Albumin (ALB), Gallus gallus

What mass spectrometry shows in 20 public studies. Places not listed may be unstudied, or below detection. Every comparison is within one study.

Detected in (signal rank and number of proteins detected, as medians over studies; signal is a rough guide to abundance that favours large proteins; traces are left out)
  bursa of Fabricius (Gallus gallus with Reticuloendotheliosis virus): rank 1 of 5600 (1 study)
  blood plasma: rank 2 of 410 (2 studies, 1 to 2)
  skeletal muscle: rank 4 of 1000 (1 study)
  brain: rank 36 of 6300 (1 study)
  blood serum: rank 3 of 29 (1 study)
  egg yolk: rank 6 of 58 (1 study)
  breast muscle: rank 25 of 840 (2 studies, 18 to 32)
  liver: rank 72 of 3300 (2 studies, 33 to 110)
  midbrain: rank 200 of 5800 (1 study)
  egg vitelline membrane: rank 61 of 120 (1 study)
  eggshell: rank 55 of 95 (1 study)
  DT40 cells: rank 1000 of 5100 (2 studies, 640 to 1400)

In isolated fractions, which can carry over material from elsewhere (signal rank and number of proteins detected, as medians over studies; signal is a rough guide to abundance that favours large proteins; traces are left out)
  egg yolk, extracellular vesicles: rank 1 of 290 (2 studies)
  wastewater, soluble fraction (Homo sapiens with Sus scrofa with Gallus gallus with Bos taurus with Rattus norvegicus with Mus musculus): rank 5 of 620 (1 study)

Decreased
  blood plasma of broiler chickens; severe necrotic enteritis vs control: 1.8x (n=9)

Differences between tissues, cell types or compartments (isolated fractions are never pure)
  Gallus gallus embryo cells; migrasomes (collagen) vs cell body: 4.5x higher (n=3)

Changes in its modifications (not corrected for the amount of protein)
  S294 phosphorylation (P19121): chicken embryos (blastoderm); diapause (cold storage at 16 °C for about a week) vs fresh: 1.4x higher (n=3)
  S294 phosphorylation (P19121): chicken embryos (blastoderm); 4 h incubation at 37.8 °C vs diapause: 1.5x lower (n=3)
  S300 phosphorylation (P19121): chicken embryos (blastoderm); cold storage at 16 °C for 1 day vs fresh: 1.4x higher (n=3)
  S300 phosphorylation (P19121): chicken embryos (blastoderm); 4 h incubation at 37.8 °C vs diapause: 1.9x lower (n=3)